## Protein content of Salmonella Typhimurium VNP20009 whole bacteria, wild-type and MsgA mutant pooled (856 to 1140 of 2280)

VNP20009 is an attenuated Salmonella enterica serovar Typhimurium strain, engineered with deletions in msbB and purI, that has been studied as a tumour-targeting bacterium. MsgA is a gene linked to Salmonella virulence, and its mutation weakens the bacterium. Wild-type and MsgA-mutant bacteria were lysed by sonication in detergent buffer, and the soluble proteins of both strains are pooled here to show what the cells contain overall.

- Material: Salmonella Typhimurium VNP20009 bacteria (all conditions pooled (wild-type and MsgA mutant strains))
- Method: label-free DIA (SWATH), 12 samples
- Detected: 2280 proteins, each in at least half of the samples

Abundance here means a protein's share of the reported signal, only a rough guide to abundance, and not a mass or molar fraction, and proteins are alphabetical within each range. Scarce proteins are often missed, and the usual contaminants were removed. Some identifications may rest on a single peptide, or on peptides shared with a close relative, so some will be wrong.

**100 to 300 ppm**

| gene | accession | description |
| --- | --- | --- |
| allR | Q8ZR86 | HTH-type transcriptional repressor AllR |
| amn | Q8ZNS0 | AMP nucleosidase |
| arnB | Q8ZNF3 | UDP-4-amino-4-deoxy-L-arabinose--oxoglutarate aminotransferase |
| arnC | O52324 | Undecaprenyl-phosphate 4-deoxy-4-formamido-L-arabinose transferase |
| aroC | P58729 | Chorismate synthase |
| astC | Q8ZPV2 | Succinylornithine transaminase |
| atpE | P68704 | ATP synthase subunit c |
| baeR | Q8ZNP8 | Transcriptional regulatory protein BaeR |
| bcsB | Q93IN1 | Cyclic di-GMP-binding protein |
| bglX | Q56078 | Periplasmic beta-glucosidase |
| bolA | Q7CR25 | DNA-binding transcriptional regulator BolA |
| btuE | Q7CQN7 | Thioredoxin/glutathione peroxidase BtuE |
| cbiC | Q05601 | Cobalt-precorrin-8 methylmutase |
| ccdB | Q93GR5 | Toxin CcdB |
| cfa | Q7CQL0 | Cyclopropane-fatty-acyl-phospholipid synthase |
| cheB | P04042 | Protein-glutamate methylesterase/protein-glutamine glutaminase |
| corA | P0A2R8 | Magnesium transport protein CorA |
| cra | P0A2P8 | Catabolite repressor/activator |
| creA | Q7CP64 | Protein CreA |
| cyaY | P56978 | Iron-sulfur cluster assembly protein CyaY |
| cydC | Q8ZQD7 | Glutathione/L-cysteine transport system ATP-binding/permease protein CydC |
| cysG | P25924 | Siroheme synthase |
| cytR | Q7CPC1 | HTH-type transcriptional repressor CytR |
| dadA | Q8ZP17 | D-amino acid dehydrogenase |
| dapB | Q8ZRX8 | 4-hydroxy-tetrahydrodipicolinate reductase |
| dapE | Q8ZN75 | Succinyl-diaminopimelate desuccinylase |
| dcp | P27236 | Dipeptidyl carboxypeptidase |
| ddlB | Q8ZRU1 | D-alanine--D-alanine ligase B |
| dfp | Q8ZL47 | Coenzyme A biosynthesis bifunctional protein CoaBC |
| dmsC | Q7CQU2 | Anaerobic dimethyl sulfoxide reductase, subunit C |
| dsbG | Q8ZR22 | Thiol:disulfide interchange protein |
| dtpB | Q8ZLD6 | Dipeptide and tripeptide permease B |
| dut | P64008 | Deoxyuridine 5'-triphosphate nucleotidohydrolase |
| dxs | Q8ZRD1 | 1-deoxy-D-xylulose-5-phosphate synthase |
| epd | Q7CPU5 | D-erythrose-4-phosphate dehydrogenase |
| epmA | Q9ZJ12 | Elongation factor P--(R)-beta-lysine ligase |
| epmB | Q8ZKB8 | L-lysine 2,3-aminomutase |
| eutB | P19264 | Ethanolamine ammonia-lyase large subunit |
| eutC | P19265 | Ethanolamine ammonia-lyase small subunit |
| eutL | P0A1C9 | Bacterial microcompartment shell protein EutL |
| fadB | Q9L6L5 | Fatty acid oxidation complex subunit alpha |
| fadL | Q8ZNA5 | Long-chain fatty acid transport protein |
| feoB | P74884 | Fe(2+) transporter FeoB |
| flgD | P0A1I9 | Basal-body rod modification protein FlgD |
| fliL | P26417 | Flagellar protein FliL |
| focA | Q7CQU0 | Formate transporter FocA |
| folC | Q8ZNC0 | Dihydrofolate synthase/folylpolyglutamate synthase |
| folK | Q8ZRQ9 | 2-amino-4-hydroxy-6-hydroxymethyldihydropteridine pyrophosphokinase |
| folP | Q8ZLS8 | Dihydropteroate synthase |
| fre | Q9L6L9 | NAD(P)H-flavin reductase |
| fruB | P17127 | Multiphosphoryl transfer protein |
| fsa | Q8ZKM8 | Fructose-6-phosphate aldolase |
| ftsP | P0A1C5 | Cell division protein FtsP |
| gdhA | P15111 | NADP-specific glutamate dehydrogenase |
| glaH | P0CL02 | Glutarate 2-hydroxylase |
| glgB | Q8ZLG5 | 1,4-alpha-glucan branching enzyme GlgB |
| glgP | Q8ZLG7 | Alpha-1,4 glucan phosphorylase |
| glnH | Q7CQW0 | Glutamine-binding periplasmic protein |
| gloB | Q8ZRM2 | Hydroxyacylglutathione hydrolase |
| gltB | Q8ZLR4 | Glutamate synthase [NADPH] large chain |
| gltD | Q8ZLR3 | Glutamate synthase [NADPH] small chain |
| gns | P64267 | Protein gns |
| gntT | Q8ZLI6 | High-affinity gluconate permease in GNT I system |
| gpmB | Q8ZJU8 | Probable phosphoglycerate mutase GpmB |
| gshA | O68838 | Glutamate--cysteine ligase |
| gutQ | Q8ZMJ9 | Arabinose 5-phosphate isomerase GutQ |
| hdfR | P0A2Q0 | HTH-type transcriptional regulator HdfR |
| hemE | Q9L9I4 | Uroporphyrinogen decarboxylase |
| hemH | P37408 | Ferrochelatase |
| hflX | Q8ZKA5 | GTPase HflX |
| hha | Q7CR17 | Hemolysin expression-modulating protein Hha |
| hisC | P10369 | Histidinol-phosphate aminotransferase |
| hscB | Q8ZN41 | Co-chaperone protein HscB |
| hsdM | P40813 | Type I restriction enzyme StySJI methylase subunit |
| hspQ | Q7CQT0 | Heat shock protein HspQ |
| hybD | Q8ZM17 | Processing element for hydrogenase-2 |
| hycE | Q8ZMJ0 | Hydrogenase 3, large subunit |
| hypE | Q8ZMI5 | Hydrogenase expression/formation protein |
| iraP | Q7CR46 | Anti-adapter protein IraP |
| ispA | Q8ZRD0 | Geranyltranstransferase (Farnesyldiphosphate synthase) |
| ispF | Q8ZMF7 | 2-C-methyl-D-erythritol 2,4-cyclodiphosphate synthase |
| kdgK | Q8ZLC0 | 2-dehydro-3-deoxygluconokinase |
| kdsC | Q8ZLS0 | 3-deoxy-D-manno-octulosonate 8-phosphate phosphatase KdsC |
| kdsD | Q8ZLS1 | Arabinose 5-phosphate isomerase KdsD |
| lepB | P0A1W2 | Signal peptidase I |
| leuB | P37412 | 3-isopropylmalate dehydrogenase |
| ligA | Q8ZN89 | DNA ligase |
| lolB | P30752 | Outer-membrane lipoprotein LolB |
| lolD | P61482 | Lipoprotein-releasing system ATP-binding protein LolD |
| lpoB | Q8ZQ08 | Penicillin-binding protein activator LpoB |
| lptD | Q8ZRW0 | LPS-assembly protein LptD |
| lpxD | P0A1X4 | UDP-3-O-(3-hydroxymyristoyl)glucosamine N-acyltransferase |
| lysC | Q8ZKI5 | Aspartokinase |
| malP | Q8ZLI4 | Alpha-1,4 glucan phosphorylase |
| matP | Q8ZQ68 | Macrodomain Ter protein |
| mazG | Q8ZME4 | Nucleoside triphosphate pyrophosphohydrolase |
| metH | P37586 | Methionine synthase |
| metJ | P06203 | Met repressor |
| metL | Q8ZKN4 | Bifunctional aspartokinase/homoserine dehydrogenase |
| mltA | Q8ZMC0 | Membrane-bound lytic murein transglycosylase A |
| mnmE | Q8ZKY3 | tRNA modification GTPase MnmE |
| mnmG | Q8ZKW6 | tRNA uridine 5-carboxymethylaminomethyl modification enzyme MnmG |
| modA | Q8ZQR7 | Molybdate transporter |
| modE | Q8ZQR8 | Transcriptional repressor of modABCD operon (Molybdate uptake) |
| mraZ | Q8ZRU9 | Transcriptional regulator MraZ |
| mrcA | Q8ZLJ7 | Penicillin-binding protein 1A |
| mrcB | Q8ZRQ3 | Penicillin-binding protein 1B |
| msrA | Q8ZK71 | Peptide methionine sulfoxide reductase MsrA |
| mtfA | Q8ZNS5 | Mlc titration factor A |
| mukF | Q8ZQB7 | Chromosome partition protein MukF |
| murC | Q8ZRU2 | UDP-N-acetylmuramate--L-alanine ligase |
| murD | Q8ZRU4 | UDP-N-acetylmuramoylalanine--D-glutamate ligase |
| murG | Q8ZRU3 | UDP-N-acetylglucosamine--N-acetylmuramyl-(pentapeptide) pyrophosphoryl-undecaprenol N-acetylglucosamine transferase |
| mutS | P0A1Y0 | DNA mismatch repair protein MutS |
| nadR | P24518 | Trifunctional NAD biosynthesis/regulator protein NadR |
| nagA | Q8ZQX8 | N-acetylglucosamine-6-phosphate deacetylase |
| nagZ | Q8ZQ06 | Beta-hexosaminidase |
| nanK | Q8ZLQ8 | N-acetylmannosamine kinase |
| narZ | Q8ZPE1 | nitrate reductase (quinone) |
| nrdR | P0A2M1 | Transcriptional repressor NrdR |
| nrfA | Q8ZKF5 | Cytochrome c-552 |
| nsrR | Q8ZKA3 | HTH-type transcriptional repressor NsrR |
| nuoA | Q7CQ49 | NADH-quinone oxidoreductase subunit A |
| nuoI | Q7CQ51 | NADH-quinone oxidoreductase subunit I |
| nuoJ | Q7CQ52 | NADH-quinone oxidoreductase subunit J |
| otsB | P0CL50 | Trehalose-phosphate phosphatase |
| panB | Q8ZRR0 | 3-methyl-2-oxobutanoate hydroxymethyltransferase |
| parC | P26973 | DNA topoisomerase 4 subunit A |
| patA | Q8ZLX7 | Putrescine aminotransferase |
| pduD | O31041 | Propanediol dehydratase medium subunit |
| phoU | Q7CPE7 | Phosphate-specific transport system accessory protein PhoU |
| phsA | P37600 | Thiosulfate reductase molybdopterin-containing subunit PhsA |
| prc | P43669 | Tail-specific protease |
| prfA | P0A287 | Peptide chain release factor 1 |
| prmA | P67688 | Ribosomal protein L11 methyltransferase |
| prmB | P0A293 | Ribosomal protein uL3 glutamine methyltransferase |
| proV | P17328 | Glycine betaine/proline betaine transport system ATP-binding protein ProV |
| psd | Q8ZKB1 | Phosphatidylserine decarboxylase proenzyme |
| PSLT046 | Q7DAP2 | Carbonic anhydrase |
| PSLT051 | P37415 | Recombination-promoting nuclease pSLT051 |
| pspA | Q8ZP60 | Phage shock protein |
| pstS | Q8ZKX5 | Phosphate-binding protein PstS |
| pth | P0A281 | Peptidyl-tRNA hydrolase |
| purE | Q8ZR70 | N5-carboxyaminoimidazole ribonucleotide mutase |
| purH | P26978 | Bifunctional purine biosynthesis protein PurH |
| purL | P74881 | Phosphoribosylformylglycinamidine synthase |
| pyrF | P07691 | Orotidine 5'-phosphate decarboxylase |
| queF | Q8ZMD3 | NADPH-dependent 7-cyano-7-deazaguanine reductase |
| rapZ | Q8ZLR8 | RNase adapter protein RapZ |
| rfbD | P26392 | dTDP-4-dehydrorhamnose reductase |
| ribD | Q8ZRD4 | Riboflavin biosynthesis protein RibD |
| rihC | Q8ZRY7 | Non-specific ribonucleoside hydrolase RihC |
| rlmB | Q8ZKA2 | 23S rRNA (guanosine-2'-O-)-methyltransferase RlmB |
| rlmI | Q8ZQ64 | Ribosomal RNA large subunit methyltransferase I |
| rlmL | Q8ZQ73 | Ribosomal RNA large subunit methyltransferase K/L |
| rlpA | Q8ZR01 | Endolytic peptidoglycan transglycosylase RlpA |
| rnk | Q7CQZ7 | Regulator of nucleoside diphosphate kinase |
| rnt | P66684 | Ribonuclease T |
| rpoE | P0A2F0 | ECF RNA polymerase sigma-E factor |
| rsgA | Q8ZKB0 | Small ribosomal subunit biogenesis GTPase RsgA |
| rsmA | Q56016 | Ribosomal RNA small subunit methyltransferase A |
| rsmC | Q8ZJW6 | Ribosomal RNA small subunit methyltransferase C |
| rstA | Q8ZPL3 | Response regulator in two-component regulatory system with RstB (OmpR family) |
| sbmC | P0A212 | DNA gyrase inhibitor |
| sdhC | P63725 | Succinate dehydrogenase cytochrome b556 subunit |
| sdhE | Q7CPV1 | FAD assembly factor SdhE |
| serB | Q7CP65 | Phosphoserine phosphatase |
| sicA | P69066 | Chaperone protein SicA |
| sigE | O30917 | Chaperone protein SigE |
| smpB | P0A2G1 | SsrA-binding protein |
| sohB | Q7CQG3 | Peptidase |
| spaK | P0A1N0 | Surface presentation of antigens protein SpaK |
| speE | Q8ZRS3 | Polyamine aminopropyltransferase |
| speG | Q8ZPJ3 | Spermidine N(1)-acetyltransferase |
| spoT | Q8ZL41 | guanosine-3',5'-bis(diphosphate) 3'-diphosphatase |
| sppA | Q8ZPV6 | Protease 4 |
| STM0307 | Q7CR55 | Homology to Shigella VirG protein |
| STM0557 | Q8ZR61 | Inner membrane protein |
| STM0952 | Q7CQU6 | Transcriptional regulator, lysR family |
| STM0989 | Q8ZQB9 | MukF protein (Killing factor KicB) |
| STM1127 | Q8ZQ36 | Transcriptional regulator |
| STM1255 | Q8ZPY3 | ABC transporter periplasmic binding protein |
| STM1300 | Q8ZPV4 | Periplasmic protein |
| STM1324 | Q7CQN8 | Probable ketoamine kinase YniA |
| STM1559 | Q8ZPF1 | Glycosyl hydrolase |
| STM1560 | Q8ZPF0 | Malto-oligosyltrehalose trehalohydrolase |
| STM1607 | Q8ZPC4 | Outer membrane lipoprotein |
| STM2148 | Q7CQ94 | Periplasmic protein |
| STM2746 | Q8ZMQ8 | Excinuclease ATPase subunit |
| STM2767 | Q8ZMN7 | Superfamily I DNA and RNA helicase |
| STM2963 | Q8ZMD6 | MFS superfamily D-glucarate permease |
| STM3084 | Q8ZM57 | GntR family regulatory protein |
| STM3136 | Q7CPT2 | D-mannonate oxidoreductase |
| STM3216 | Q8ZLX9 | Methyl-accepting chemotaxis protein |
| STM3517 | Q8ZLI1 | Antitoxin DinJ |
| STM4057 | Q8ZKR7 | Inner membrane protein |
| STM4466 | Q8ZK34 | Carbamate kinase |
| STM4496 | Q8ZK11 | ATPase involved in DNA repair |
| tatA | P0A2H3 | Sec-independent protein translocase protein TatA |
| tcp | Q02755 | Methyl-accepting chemotaxis citrate transducer |
| tdcA | Q8ZLW0 | Transcriptional activator of tdc operon |
| thiI | P55913 | tRNA sulfurtransferase |
| thrA | Q8ZS19 | Bifunctional aspartokinase/homoserine dehydrogenase |
| thrB | P65226 | Homoserine kinase |
| tlpA | Q7DAP1 | Alpha-helical coiled coil protein |
| trmJ | P66974 | tRNA (cytidine/uridine-2'-O-)-methyltransferase TrmJ |
| trpR | P37444 | Trp operon repressor |
| truA | Q8ZNB9 | tRNA pseudouridine synthase A |
| trxC | Q8ZMX4 | Thioredoxin |
| tsaC | Q8ZLN0 | Threonylcarbamoyl-AMP synthase |
| tsaD | P40731 | tRNA N6-adenosine threonylcarbamoyltransferase |
| ttcA | Q8ZP88 | tRNA-cytidine(32) 2-sulfurtransferase |
| ttrA | Q9Z4S6 | Tetrathionate reductase subunit A |
| tyrB | P74861 | Aromatic-amino-acid aminotransferase |
| ubiD | Q9L6M0 | 3-octaprenyl-4-hydroxybenzoate carboxy-lyase |
| ubiG | P37431 | Ubiquinone biosynthesis O-methyltransferase |
| udk | P67408 | Uridine kinase |
| ung | P67073 | Uracil-DNA glycosylase |
| usg | Q7CQ39 | Aspartate-semialdehyde dehydrogenase |
| ushA | P06196 | Silent protein UshA(0) |
| uup | Q8ZQ72 | ATP-binding protein Uup |
| uvrA | P0A195 | UvrABC system protein A |
| uvrY | H9L4B2 | Response regulator UvrY |
| vacJ | Q7CQ32 | Lipoprotein |
| waaF | P37421 | Lipopolysaccharide heptosyltransferase 2 |
| waaK | P26470 | Lipopolysaccharide 1,2-N-acetylglucosaminetransferase |
| wecB | Q9L6R5 | UDP-N-acetylglucosamine 2-epimerase |
| wzzB | Q04866 | Chain length determinant protein |
| wzzE | O33789 | ECA polysaccharide chain length modulation protein |
| xseA | Q8ZN58 | Exodeoxyribonuclease 7 large subunit |
| yahO | Q7CR49 | Periplasmic protein |
| yajL | P55880 | Protein/nucleic acid deglycase YajL |
| ybaK | P37174 | Cys-tRNA(Pro)/Cys-tRNA(Cys) deacylase YbaK |
| ybcJ | Q7CR06 | Cytoplasmic protein |
| ybdL | Q8ZR26 | Aminotransferase |
| ybfF | Q8ZQX0 | Enzyme |
| ybhC | Q8ZQR3 | Pectinesterase |
| ybjY | Q8ZQE5 | Membrane protein |
| ycbB | Q8ZQB5 | Periplasmic protein |
| ycfU | Q7CQQ8 | Integral membrane protein ABC transporter |
| ycgL | Q8ZP11 | Protein YcgL |
| yciK | Q7CQG2 | Oxoacyl-(Acyl carrier protein) reductase |
| ydcF | Q8ZP96 | Inner membrane protein |
| ydeI | Q8ZPI6 | Periplasmic protein |
| ydhF | Q8ZPN5 | Aldo/keto reductase |
| yecA | Q8ZNU3 | Metal-binding protein |
| yecF | Q7CQB7 | Cytoplasmic protein |
| yeeN | Q8ZK08 | Probable transcriptional regulatory protein YeeN |
| yeeZ | Q7CQA9 | Protein YeeZ |
| yehZ | Q8ZNM8 | ABC superfamily transport protein (Bind_prot) |
| yejK | P67714 | Nucleoid-associated protein YejK |
| yfaZ | Q8ZNF6 | Inner membrane protein |
| yfbQ | Q7CQ47 | Glutamate-pyruvate aminotransferase AlaA |
| yfcE | Q7CQ43 | Phosphoesterase |
| yfcF | Q8ZND0 | Glutathione-S-transferase |
| yfeD | Q8ZN98 | Negative regulator |
| yfgM | Q7CQ15 | Ancillary SecYEG translocon subunit |
| yfiH | Q8ZMW9 | Purine nucleoside phosphorylase |
| ygaP | Q8ZML7 | Rhodanese-related sulfurtransferase |
| ygdR | Q8ZMA7 | POT family peptide transport protein |
| ygfB | Q8ZM71 | UPF0149 protein YgfB |
| yggB | Q7CPU7 | Small-conductance mechanosensitive channel |
| yggJ | Q8ZM52 | Ribosomal RNA small subunit methyltransferase E |
| yggT | Q7CPT8 | Integral membran resistance protein |
| ygiB | Q7CPS1 | UPF0441 protein YgiB |
| ygjR | Q8ZLX3 | Dehydrogenase |
| yhbO | Q7CPQ5 | Intracellular proteinase |
| yheS | Q8ZLL2 | Probable ATP-binding protein YheS |
| yibK | Q8ZL60 | tRNA (cytidine(34)-2'-O)-methyltransferase |
| yidR | Q8ZL01 | Cytoplasmic protein |
| yigL | Q9L6N4 | Pyridoxal phosphate phosphatase YigL |
| yihX | Q7CPC8 | Enzyme |
| yiiD | Q7CPC7 | Probable acyltransferase FabY |
| yjgM | Q08021 | Uncharacterized N-acetyltransferase YjgM |
| yjhP | Q8ZK07 | SAM-dependent methyltransferase |
| yjjI | Q8ZJV9 | Cytoplasmic protein |
| ymbA | Q7CQT4 | Outer membrane protein |
| yncE | Q8ZPD6 | Uncharacterized protein YncE |
| ynhG | Q8ZPQ0 | LysM domain protein |
| yobA | Q8ZNX1 | Copper resistance protein C |
| yraM | Q8ZLU4 | Penicillin-binding protein activator LpoA |
| yrbD | Q7CPP2 | ABC superfamily transport protein |
| yrdA | Q8ZLN3 | Protein YrdA |
| zapD | P67693 | Cell division protein ZapD |
| zipA | P0A2N6 | Cell division protein ZipA |